**Pseudomonas aeruginosa CRISPR-associated protein Csy3 (csy3)**

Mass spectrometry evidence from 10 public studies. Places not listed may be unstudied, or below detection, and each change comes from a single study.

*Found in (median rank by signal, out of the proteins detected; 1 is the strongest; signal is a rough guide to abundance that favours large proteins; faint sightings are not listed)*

cultured cells  no. 170 of 2600 (9 studies, middle half 110 to 310)
pellicle biofilm  no. 150 of 1800 (1 study)

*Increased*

6 h vs 1 h of growth, in Pseudomonas aeruginosa PA14 liquid cultures: 1.8× (n=4)
10 h vs 1 h of growth, in Pseudomonas aeruginosa PA14 liquid cultures: 1.6× (n=4)

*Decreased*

nutrient-replete growth vs 48 h nitrogen starvation, in Pseudomonas aeruginosa UCBPP-PA14 cells in MOPS minimal medium: 1.9× (n=4)
3 h vs 1 h of growth, in Pseudomonas aeruginosa PA14 liquid cultures: 2.1× (n=4)